Caenorhabditis elegans valv-1 (Cysteine-rich protein 1)

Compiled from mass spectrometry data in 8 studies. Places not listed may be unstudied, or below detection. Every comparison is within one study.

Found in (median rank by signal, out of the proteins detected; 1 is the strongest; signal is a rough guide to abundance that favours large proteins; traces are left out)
adult worm  no. 1200 of 1900 (1 study)
whole animal  no. 2000 of 4300 (1 study)
whole organism  no. 2400 of 4000 (2 studies, 2100 to 2700)

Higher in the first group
single whole adult Caenorhabditis elegans worms; adult day 10 vs adult day 1: 5.1× (n=10)
single whole adult Caenorhabditis elegans worms; adult day 5 vs adult day 1: 4.5× (n=11)
insoluble protein aggregates from Caenorhabditis elegans; day 6 vs day 0, wild type: quantified only in wt D6 (n=3)
whole adult C. elegans worms; day 5 vs day 1 of adulthood, wild type: 2× (n=4)
whole adult C. elegans worms; daf-2(e1370) vs wild type, both at day 15 of adulthood: 1.9× (n=4)
whole adult Caenorhabditis elegans worms fed E. coli HT115; adult day 12 vs adult day 2, both control RNAi: 2× (n=5)

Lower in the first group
single whole aged Caenorhabditis elegans worms; mobility class C vs mobility class B: 1.8× (n=10)
soluble fraction of lysate from non-synchronized hsp-17 deletion Caenorhabditis elegans heated at 37 °C; added Hsp17 vs no added chaperone: 1.7× (n=4)